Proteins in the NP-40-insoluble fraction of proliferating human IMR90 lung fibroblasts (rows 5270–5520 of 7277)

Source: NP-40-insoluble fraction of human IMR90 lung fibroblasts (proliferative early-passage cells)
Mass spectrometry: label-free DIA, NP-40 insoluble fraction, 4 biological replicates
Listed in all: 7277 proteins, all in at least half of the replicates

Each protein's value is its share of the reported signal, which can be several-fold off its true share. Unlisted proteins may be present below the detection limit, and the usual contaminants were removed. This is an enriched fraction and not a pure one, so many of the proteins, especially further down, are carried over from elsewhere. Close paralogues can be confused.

5270. Paralemmin-1 (PALM) — 15 ppm, known location: cell membrane and cell projection
5271. Eukaryotic translation initiation factor 5A-2 (EIF5A2) — 15 ppm, known location: cytoplasm and nucleus
5272. Ectonucleoside triphosphate diphosphohydrolase 6 (ENTPD6) — 15 ppm, known location: Golgi and secreted
5273. SPRY domain-containing protein 3 (SPRYD3) — 15 ppm
5274. Adenylate cyclase type 9 (ADCY9) — 15 ppm, known location: cell membrane
5275. E3 ubiquitin-protein ligase XIAP (XIAP) — 15 ppm, known location: cytoplasm and nucleus
5276. Beta-1-syntrophin (SNTB1) — 15 ppm, known location: cell membrane and sarcolemma
5277. Protein unc-93 homolog B1 (UNC93B1) — 15 ppm, known location: endoplasmic reticulum and endosome
5278. OTU domain-containing protein 7B (OTUD7B) — 15 ppm, known location: cytoplasm and nucleus
5279. GRB10-interacting GYF protein 1 (GIGYF1) — 15 ppm
5280. Transcription initiation factor TFIID subunit 9B (TAF9B) — 15 ppm, known location: nucleus
5281. Vesicle transport protein SFT2B (SFT2D2) — 15 ppm, known location: membrane
5282. F-box only protein 38 (FBXO38) — 15 ppm, known location: cytoplasm and cytosol
5283. Rab-like protein 6 (RABL6) — 15 ppm, known location: cytoplasm and nucleus
5284. UPF0696 protein C11orf68 (C11orf68) — 15 ppm
5285. Layilin (LAYN) — 15 ppm, known location: membrane
5286. Mannose-6-phosphate isomerase (MPI) — 15 ppm, known location: cytoplasm
5287. Integral membrane protein GPR180 (GPR180) — 15 ppm, known location: membrane
5288. Adenosine kinase (ADK) — 15 ppm, known location: nucleus and cytoplasm
5289. Rap guanine nucleotide exchange factor 2 (RAPGEF2) — 15 ppm, known location: cytoplasm and perinuclear region
5290. Probable methyltransferase-like protein 25 (METTL25) — 15 ppm
5291. AMSH-like protease (STAMBPL1) — 15 ppm
5292. Poly(ADP-ribose) glycohydrolase (PARG) — 15 ppm, known location: nucleus and cytoplasm
5293. T-complex protein 11-like protein 1 (TCP11L1) — 15 ppm
5294. Putative GTP-binding protein 6 (GTPBP6) — 15 ppm
5295. H(+)/Cl(-) exchange transporter 6 (CLCN6) — 15 ppm, known location: late endosome membrane
5296. Regulator of nonsense transcripts 3B (UPF3B) — 15 ppm, known location: nucleus and cytoplasm
5297. Breast cancer metastasis-suppressor 1 (BRMS1) — 15 ppm, known location: nucleus and cytoplasm
5298. Uronyl 2-sulfotransferase (UST) — 15 ppm, known location: Golgi
5299. Acyl-CoA dehydrogenase family member 10 (ACAD10) — 15 ppm
5300. Mitochondrial thiamine pyrophosphate carrier (SLC25A19) — 15 ppm, known location: mitochondrion
5301. Tripartite motif-containing protein 14 (TRIM14) — 15 ppm, known location: mitochondrion and cytoplasmic vesicle
5302. Zinc finger CCCH-type containing 13 (ZC3H13) — 15 ppm
5303. ATPase MORC2 (MORC2) — 15 ppm, known location: nucleus and cytoplasm
5304. Holocytochrome c-type synthase (HCCS) — 15 ppm, known location: mitochondrion and membrane
5305. Torsin-3A (TOR3A) — 15 ppm, known location: cytoplasm and endoplasmic reticulum
5306. Zinc finger and BTB domain-containing protein 38 (ZBTB38) — 15 ppm, known location: nucleus and chromosome
5307. Poly(A) polymerase gamma (PAPOLG) — 15 ppm, known location: nucleus
5308. HMG box transcription factor BBX (BBX) — 15 ppm, known location: nucleus
5309. Golgi membrane protein 1 (GOLM1) — 15 ppm, known location: Golgi
5310. DNA polymerase kappa (POLK) — 15 ppm, known location: nucleus
5311. Alpha-taxilin (TXLNA) — 15 ppm
5312. Mediator of RNA polymerase II transcription subunit 27 (MED27) — 15 ppm, known location: nucleus
5313. Transmembrane protein 120B (TMEM120B) — 15 ppm, known location: nucleus
5314. E3 ubiquitin-protein transferase MAEA (MAEA) — 15 ppm, known location: cytoplasm and nucleus
5315. tRNA (guanine-N(7)-)-methyltransferase (METTL1) — 15 ppm, known location: nucleus
5316. Neutral amino acid transporter A (SLC1A4) — 15 ppm, known location: membrane and melanosome
5317. Homer protein homolog 3 (HOMER3) — 15 ppm, known location: cytoplasm and postsynaptic density
5318. Battenin (CLN3) — 15 ppm, known location: lysosome and late endosome
5319. Dystrophia myotonica WD repeat-containing protein (DMWD) — 15 ppm, known location: cytoplasm and nucleus
5320. Receptor-type tyrosine-protein phosphatase gamma (PTPRG) — 15 ppm, known location: membrane
5321. Non-structural maintenance of chromosomes element 1 homolog (NSMCE1) — 15 ppm, known location: nucleus and chromosome
5322. Hormone-sensitive lipase (LIPE) — 15 ppm, known location: cell membrane and membrane
5323. Voltage-dependent L-type calcium channel subunit beta-3 (CACNB3) — 15 ppm, known location: cytoplasm
5324. Katanin p60 ATPase-containing subunit A-like 1 (KATNAL1) — 15 ppm, known location: cytoplasm and cytoskeleton
5325. Folliculin (FLCN) — 15 ppm, known location: lysosome and cytoplasm
5326. Cyclin-dependent kinase 7 (CDK7) — 15 ppm, known location: nucleus and cytoplasm
5327. Casein kinase I isoform gamma-3 (CSNK1G3) — 15 ppm, known location: cytoplasm
5328. D-glucuronyl C5-epimerase (GLCE) — 15 ppm, known location: Golgi
5329. Deoxynucleotidyltransferase terminal-interacting protein 1 (DNTTIP1) — 15 ppm, known location: nucleus
5330. E3 ubiquitin-protein ligase SH3RF1 (SH3RF1) — 15 ppm, known location: cytoplasm and perinuclear region
5331. Transmembrane protein 192 (TMEM192) — 15 ppm, known location: lysosome and late endosome
5332. Mannosyl-oligosaccharide 1,2-alpha-mannosidase IB (MAN1A2) — 15 ppm, known location: Golgi
5333. Zinc finger protein 592 (ZNF592) — 15 ppm, known location: nucleus
5334. SLAIN motif-containing protein 2 (SLAIN2) — 14 ppm, known location: cytoplasm and cytoskeleton
5335. Unconventional myosin-XIX (MYO19) — 14 ppm, known location: mitochondrion and cytoplasm
5336. Tyrosine-protein phosphatase non-receptor type 21 (PTPN21) — 14 ppm, known location: cytoplasm and cytoskeleton
5337. Transmembrane protein 128 (TMEM128) — 14 ppm, known location: membrane
5338. MSL complex subunit 3 (MSL3) — 14 ppm, known location: nucleus
5339. Radixin (RDX) — 14 ppm, known location: cell membrane and cytoplasm
5340. Krueppel-like factor 12 (KLF12) — 14 ppm, known location: nucleus
5341. Tetratricopeptide repeat protein 28 (TTC28) — 14 ppm, known location: cytoplasm and cytoskeleton
5342. Cleavage and polyadenylation specificity factor subunit 4 (CPSF4) — 14 ppm, known location: nucleus
5343. WASH complex subunit 3 (WASHC3) — 14 ppm, known location: early endosome
5344. Phospholipase D1 (PLD1) — 14 ppm, known location: cytoplasm and perinuclear region
5345. Fos-related antigen 1 (FOSL1) — 14 ppm, known location: nucleus
5346. E3 ubiquitin-protein ligase COP1 (COP1) — 14 ppm, known location: nucleus and cytoplasm
5347. BTB/POZ domain-containing protein 9 (BTBD9) — 14 ppm
5348. Protein O-mannose kinase (POMK) — 14 ppm, known location: endoplasmic reticulum
5349. E3 ubiquitin-protein ligase RNF25 (RNF25) — 14 ppm, known location: cytoplasm
5350. Tetratricopeptide repeat protein 12 (TTC12) — 14 ppm, known location: cytoplasm
5351. Disheveled-associated activator of morphogenesis 2 (DAAM2) — 14 ppm
5352. Ubiquitin carboxyl-terminal hydrolase 3 (USP3) — 14 ppm, known location: nucleus and cytoplasm
5353. Nucleolar protein 8 (NOL8) — 14 ppm, known location: nucleus and nucleolus
5354. F-box-like/WD repeat-containing protein TBL1X (TBL1X) — 14 ppm, known location: nucleus
5355. E3 ubiquitin-protein ligase TRAF7 (TRAF7) — 14 ppm, known location: cytoplasmic vesicle and cytoplasm
5356. TBC1 domain family member 16 (TBC1D16) — 14 ppm
5357. Phosphatidate phosphatase LPIN1 (LPIN1) — 14 ppm, known location: cytoplasm and cytosol
5358. Microprocessor complex subunit DGCR8 (DGCR8) — 14 ppm, known location: nucleus and nucleolus
5359. Lysosomal Pro-X carboxypeptidase (PRCP) — 14 ppm, known location: lysosome
5360. Neural proliferation differentiation and control protein 1 (NPDC1) — 14 ppm, known location: membrane
5361. Ganglioside-induced differentiation-associated protein 1 (GDAP1) — 14 ppm, known location: mitochondrion and cytoplasm
5362. Protein O-mannosyl-transferase 1 (POMT1) — 14 ppm, known location: endoplasmic reticulum
5363. Alpha-tubulin N-acetyltransferase 1 (ATAT1) — 14 ppm, known location: cytoplasm and membrane
5364. Semaphorin-4C (SEMA4C) — 14 ppm, known location: postsynaptic density membrane and cytoplasmic vesicle
5365. WD repeat-containing protein 48 (WDR48) — 14 ppm, known location: nucleus and cytoplasm
5366. DNA polymerase subunit gamma-1 (POLG) — 14 ppm, known location: mitochondrion
5367. Selenoprotein N (SELENON) — 14 ppm, known location: endoplasmic reticulum
5368. 5'-nucleotidase domain-containing protein 3 (NT5DC3) — 14 ppm
5369. Scavenger receptor class B member 1 (SCARB1) — 14 ppm, known location: cell membrane and membrane
5370. Integrin alpha-4 (ITGA4) — 14 ppm, known location: membrane
5371. Zinc finger MYM-type protein 2 (ZMYM2) — 14 ppm, known location: nucleus
5372. Epsin-2 (EPN2) — 14 ppm, known location: cytoplasm and cytoplasmic vesicle
5373. Propionyl-CoA carboxylase alpha chain, mitochondrial (PCCA) — 14 ppm, known location: mitochondrion
5374. Sphingomyelin phosphodiesterase (SMPD1) — 14 ppm, known location: lysosome and lipid droplet
5375. Stimulator of interferon genes protein (STING1) — 14 ppm, known location: endoplasmic reticulum and cytoplasm
5376. ADP-ribosylation factor-like protein 6 (ARL6) — 14 ppm, known location: cell projection and cilium membrane
5377. Epidermal growth factor receptor substrate 15 (EPS15) — 14 ppm, known location: cytoplasm and cell membrane
5378. Calcyclin-binding protein (CACYBP) — 14 ppm, known location: nucleus and cytoplasm
5379. Gametogenetin-binding protein 2 (GGNBP2) — 14 ppm, known location: cytoplasmic vesicle
5380. Calcium/calmodulin-dependent protein kinase type 1 (CAMK1) — 14 ppm, known location: cytoplasm and nucleus
5381. RNA pseudouridylate synthase domain-containing protein 1 (RPUSD1) — 14 ppm
5382. Zinc finger and BTB domain-containing protein 43 (ZBTB43) — 14 ppm, known location: nucleus
5383. Serpin B7 (SERPINB7) — 14 ppm, known location: cytoplasm
5384. BBSome complex member BBS2 (BBS2) — 14 ppm, known location: cell projection and cilium membrane
5385. Protein salvador homolog 1 (SAV1) — 14 ppm, known location: nucleus and cytoplasm
5386. Protein FAM210A (FAM210A) — 14 ppm, known location: membrane and mitochondrion
5387. Autophagy-related protein 2 homolog A (ATG2A) — 14 ppm, known location: preautophagosomal structure membrane and lipid droplet
5388. Phospholipid-transporting ATPase VD (ATP10D) — 14 ppm, known location: cell membrane and endoplasmic reticulum
5389. Kin of IRRE-like protein 3 (KIRREL3) — 14 ppm, known location: cell membrane and secreted
5390. Sorting nexin-7 (SNX7) — 14 ppm, known location: early endosome membrane
5391. Cytochrome c oxidase subunit 7A2-like, mitochondrial (COX7A2L) — 14 ppm, known location: mitochondrion
5392. Gamma-enolase (ENO2) — 14 ppm, known location: cytoplasm and cell membrane
5393. Iron-sulfur cluster co-chaperone protein HscB (HSCB) — 14 ppm, known location: cytoplasm and mitochondrion
5394. Sodium channel protein type 9 subunit alpha (SCN9A) — 14 ppm, known location: cell membrane and cell projection
5395. Proteasome activator complex subunit 4 (PSME4) — 14 ppm, known location: cytoplasm and cytosol
5396. AP-4 complex accessory subunit Tepsin (TEPSIN) — 14 ppm
5397. Mitogen-activated protein kinase-binding protein 1 (MAPKBP1) — 14 ppm, known location: cytoplasm and nucleus
5398. Actin-binding protein WASF1 (WASF1) — 14 ppm, known location: cytoplasm and cytoskeleton
5399. Ras-related protein Rab-2B (RAB2B) — 14 ppm, known location: cell membrane and endoplasmic reticulum
5400. Haloacid dehalogenase-like hydrolase domain-containing protein 2 (HDHD2) — 14 ppm
5401. Coiled-coil domain-containing protein 134 (CCDC134) — 14 ppm, known location: endoplasmic reticulum and secreted
5402. Endonuclease/exonuclease/phosphatase family domain-containing protein 1 (EEPD1) — 14 ppm
5403. E3 ubiquitin-protein ligase MARCHF6 (MARCHF6) — 14 ppm, known location: endoplasmic reticulum
5404. Transient receptor potential cation channel subfamily V member 4 (TRPV4) — 14 ppm, known location: cell membrane and apical cell membrane
5405. Nidogen-1 (NID1) — 14 ppm, known location: secreted and extracellular space
5406. Ubiquitin carboxyl-terminal hydrolase 34 (USP34) — 14 ppm
5407. Hemicentin-1 (HMCN1) — 14 ppm, known location: secreted and extracellular space
5408. DDB1- and CUL4-associated factor 8 (DCAF8) — 14 ppm, known location: nucleus and cytoplasm
5409. Receptor expression-enhancing protein 2 (REEP2) — 14 ppm, known location: membrane
5410. Son of sevenless homolog 2 (SOS2) — 14 ppm
5411. PHD finger protein 12 (PHF12) — 14 ppm, known location: nucleus
5412. TBC1 domain family member 9 (TBC1D9) — 14 ppm
5413. Mitoguardin 1 (MIGA1) — 14 ppm, known location: mitochondrion
5414. Cytosolic iron-sulfur assembly component 2B (CIAO2B) — 14 ppm, known location: nucleus and cytoplasm
5415. Caspase-2 (CASP2) — 14 ppm
5416. Vacuole membrane protein 1 (VMP1) — 14 ppm, known location: endoplasmic reticulum and cell membrane
5417. Mitochondrial dynamics protein MID49 (MIEF2) — 14 ppm, known location: mitochondrion
5418. Zinc finger MIZ domain-containing protein 1 (ZMIZ1) — 14 ppm, known location: nucleus and nucleoplasm
5419. Centrosomal protein of 78 kDa (CEP78) — 14 ppm, known location: cytoplasm and cytoskeleton
5420. RNA-binding protein 26 (RBM26) — 14 ppm
5421. Centromere-associated protein E (CENPE) — 14 ppm, known location: chromosome and centromere
5422. Serine/threonine-protein kinase LATS2 (LATS2) — 14 ppm, known location: cytoplasm and cytoskeleton
5423. Shugoshin 1 (SGO1) — 14 ppm, known location: nucleus and chromosome
5424. Glucose-fructose oxidoreductase domain-containing protein 2 (GFOD2) — 14 ppm, known location: secreted and extracellular space
5425. RING finger protein unkempt homolog (UNK) — 14 ppm, known location: cytoplasm
5426. UV radiation resistance-associated gene protein (UVRAG) — 14 ppm, known location: late endosome and lysosome
5427. Cytoplasmic FMR1-interacting protein 2 (CYFIP2) — 14 ppm, known location: cytoplasm and nucleus
5428. Zinc finger protein 687 (ZNF687) — 14 ppm, known location: cytoplasm and nucleus
5429. Cytoplasmic dynein 2 intermediate chain 1 (DYNC2I1) — 14 ppm, known location: cell projection and cilium
5430. Arsenite methyltransferase (AS3MT) — 14 ppm, known location: cytoplasm and cytosol
5431. Putative ribosome-binding factor A, mitochondrial (RBFA) — 13 ppm, known location: mitochondrion
5432. Protein PRRC2A (PRRC2A) — 13 ppm, known location: cytoplasm and nucleus
5433. ADP-ribosylation factor-like protein 2-binding protein (ARL2BP) — 13 ppm, known location: cytoplasm and mitochondrion
5434. Protein C-mannosyl-transferase DPY19L3 (DPY19L3) — 13 ppm, known location: endoplasmic reticulum
5435. Pleckstrin homology domain-containing family A member 5 (PLEKHA5) — 13 ppm, known location: cytoplasm
5436. Syncoilin (SYNC) — 13 ppm, known location: cytoplasm and perinuclear region
5437. Mitogen-activated protein kinase kinase kinase 11 (MAP3K11) — 13 ppm, known location: cytoplasm and cytoskeleton
5438. Phosphatidate cytidylyltransferase 2 (CDS2) — 13 ppm, known location: endoplasmic reticulum
5439. Chromodomain-helicase-DNA-binding protein 3 (CHD3) — 13 ppm, known location: nucleus and pml body
5440. Magnesium transporter NIPA2 (NIPA2) — 13 ppm, known location: cell membrane and early endosome
5441. Zinc finger protein 791 (ZNF791) — 13 ppm, known location: nucleus
5442. Zinc finger protein 318 (ZNF318) — 13 ppm, known location: nucleus
5443. PWWP domain-containing protein 2A (PWWP2A) — 13 ppm, known location: nucleus
5444. Ankyrin repeat and SOCS box protein 6 (ASB6) — 13 ppm, known location: cytoplasm
5445. E3 ubiquitin-protein ligase RNF138 (RNF138) — 13 ppm, known location: chromosome
5446. Rabenosyn-5 (RBSN) — 13 ppm, known location: cell membrane and early endosome membrane
5447. Ribosomal RNA processing protein 36 homolog (RRP36) — 13 ppm, known location: nucleus and nucleolus
5448. Transient receptor potential cation channel subfamily A member 1 (TRPA1) — 13 ppm, known location: cell membrane
5449. Serine/threonine-protein kinase ULK3 (ULK3) — 13 ppm, known location: cytoplasm
5450. Zinc finger protein 654 (ZNF654) — 13 ppm, known location: nucleus
5451. NACHT, LRR and PYD domains-containing protein 1 (NLRP1) — 13 ppm, known location: cytoplasm and cytosol
5452. E3 ubiquitin-protein ligase RNF13 (RNF13) — 13 ppm, known location: endoplasmic reticulum and late endosome membrane
5453. Biotin--protein ligase (HLCS) — 13 ppm, known location: cytoplasm and mitochondrion
5454. Deoxycytidylate deaminase (DCTD) — 13 ppm
5455. Protein zwilch homolog (ZWILCH) — 13 ppm, known location: chromosome and centromere
5456. Box C/D snoRNA protein 1 (ZNHIT6) — 13 ppm
5457. L-aminoadipate-semialdehyde dehydrogenase-phosphopantetheinyl transferase (AASDHPPT) — 13 ppm, known location: cytoplasm and cytosol
5458. CUE domain-containing protein 1 (CUEDC1) — 13 ppm
5459. Rab11 family-interacting protein 5 (RAB11FIP5) — 13 ppm
5460. Sorting nexin-11 (SNX11) — 13 ppm, known location: cell membrane and endosome
5461. Nucleolar protein 12 (NOL12) — 13 ppm, known location: nucleus and nucleolus
5462. Mitochondrial fission regulator 2 (MTFR2) — 13 ppm, known location: mitochondrion
5463. Glutathione peroxidase 7 (GPX7) — 13 ppm, known location: secreted
5464. Nardilysin (NRDC) — 13 ppm, known location: mitochondrion and cell projection
5465. Probable E3 ubiquitin-protein ligase HERC1 (HERC1) — 13 ppm, known location: membrane and cytoplasm
5466. Proteasome assembly chaperone 3 (PSMG3) — 13 ppm
5467. ER degradation-enhancing alpha-mannosidase-like protein 3 (EDEM3) — 13 ppm, known location: endoplasmic reticulum
5468. SID1 transmembrane family member 2 (SIDT2) — 13 ppm, known location: lysosome and cell membrane
5469. E3 ubiquitin-protein ligase RNF10 (RNF10) — 13 ppm, known location: cytoplasm and nucleus
5470. Beta-parvin (PARVB) — 13 ppm, known location: cell junction and focal adhesion
5471. Lysine-specific demethylase 4A (KDM4A) — 13 ppm, known location: nucleus
5472. Transcriptional regulator Kaiso (ZBTB33) — 13 ppm, known location: nucleus and cytoplasm
5473. ATR-interacting protein (ATRIP) — 13 ppm, known location: nucleus
5474. SH3 domain-containing protein 19 (SH3D19) — 13 ppm
5475. Ubiquinone biosynthesis monooxygenase COQ6, mitochondrial (COQ6) — 13 ppm, known location: mitochondrion and Golgi
5476. Melanoma-associated antigen D4 (MAGED4) — 13 ppm
5477. Palmitoyltransferase ZDHHC20 (ZDHHC20) — 13 ppm, known location: Golgi and cell membrane
5478. DDB1- and CUL4-associated factor 16 (DCAF16) — 13 ppm, known location: nucleus
5479. Transport and Golgi organization protein 1 homolog (MIA3) — 13 ppm, known location: endoplasmic reticulum
5480. Protein tyrosine phosphatase type IVA 1 (PTP4A1) — 13 ppm, known location: cell membrane and early endosome
5481. Protein FAM89A (FAM89A) — 13 ppm
5482. Acetyl-coenzyme A synthetase, cytoplasmic (ACSS2) — 13 ppm, known location: cytoplasm and cytosol
5483. DENN domain-containing protein 5A (DENND5A) — 13 ppm, known location: Golgi
5484. Fanconi anemia group A protein (FANCA) — 13 ppm, known location: nucleus and cytoplasm
5485. E3 ubiquitin-protein ligase HECW2 (HECW2) — 13 ppm, known location: cytoplasm and cytoskeleton
5486. Arylsulfatase J (ARSJ) — 13 ppm, known location: secreted
5487. Zinc finger protein 526 (ZNF526) — 13 ppm, known location: nucleus
5488. RB1-inducible coiled-coil protein 1 (RB1CC1) — 13 ppm, known location: nucleus and cytoplasm
5489. HAUS augmin-like complex subunit 1 (HAUS1) — 13 ppm, known location: cytoplasm and cytoskeleton
5490. Broad substrate specificity ATP-binding cassette transporter ABCG2 (ABCG2) — 13 ppm, known location: cell membrane and apical cell membrane
5491. E3 SUMO-protein ligase NSE2 (NSMCE2) — 13 ppm, known location: nucleus and chromosome
5492. Pyridine nucleotide-disulfide oxidoreductase domain-containing protein 2 (PYROXD2) — 13 ppm, known location: mitochondrion
5493. Leucine-rich repeat flightless-interacting protein 1 (LRRFIP1) — 13 ppm, known location: nucleus and cytoplasm
5494. 2-(3-amino-3-carboxypropyl)histidine synthase subunit 2 (DPH2) — 13 ppm
5495. Centrosomal protein CCDC61 (CCDC61) — 13 ppm, known location: cytoplasm and cytoskeleton
5496. DNA-binding protein REPIN1 (REPIN1) — 13 ppm, known location: nucleus and cytoplasm
5497. Fidgetin-like protein 1 (FIGNL1) — 13 ppm, known location: nucleus and cytoplasm
5498. HECT domain E3 ubiquitin protein ligase 4 (HECTD4) — 13 ppm
5499. Tetraspanin-14 (TSPAN14) — 13 ppm, known location: cell membrane
5500. Cytoplasmic protein NCK2 (NCK2) — 13 ppm, known location: cytoplasm and endoplasmic reticulum
5501. Mixed lineage kinase domain-like protein (MLKL) — 13 ppm, known location: cytoplasm and cell membrane
5502. GDH/6PGL endoplasmic bifunctional protein (H6PD) — 13 ppm, known location: endoplasmic reticulum
5503. Cytosolic iron-sulfur assembly component 2A (CIAO2A) — 13 ppm, known location: cytoplasm
5504. FERM, ARHGEF and pleckstrin domain-containing protein 2 (FARP2) — 13 ppm
5505. cAMP-dependent protein kinase type II-beta regulatory subunit (PRKAR2B) — 13 ppm, known location: cytoplasm and cell membrane
5506. BRI3-binding protein (BRI3BP) — 13 ppm, known location: mitochondrion
5507. ZZ-type zinc finger-containing protein 3 (ZZZ3) — 13 ppm, known location: nucleus
5508. Plakophilin-4 (PKP4) — 13 ppm, known location: cell junction and desmosome
5509. Phospholipid-transporting ATPase ID (ATP8B2) — 13 ppm, known location: cell membrane and endoplasmic reticulum
5510. Cytokine receptor-like factor 3 (CRLF3) — 13 ppm, known location: cytoplasm
5511. Beta-actin-like protein 2 (ACTBL2) — 13 ppm, known location: cytoplasm and cytoskeleton
5512. Cyclin-T1 (CCNT1) — 13 ppm, known location: nucleus
5513. Palmitoyl-protein thioesterase ABHD10, mitochondrial (ABHD10) — 13 ppm, known location: mitochondrion
5514. Fas-activated serine/threonine kinase (FASTK) — 13 ppm, known location: mitochondrion
5515. Thyroid receptor-interacting protein 11 (TRIP11) — 13 ppm, known location: Golgi and cytoplasm
5516. Tetratricopeptide repeat protein 19, mitochondrial (TTC19) — 13 ppm, known location: mitochondrion
5517. Transcriptional repressor protein YY1 (YY1) — 13 ppm, known location: nucleus
5518. POZ-, AT hook-, and zinc finger-containing protein 1 (PATZ1) — 13 ppm, known location: nucleus
5519. Peroxisome assembly protein 26 (PEX26) — 13 ppm, known location: peroxisome
5520. Protein AHNAK2 (AHNAK2) — 13 ppm, known location: nucleus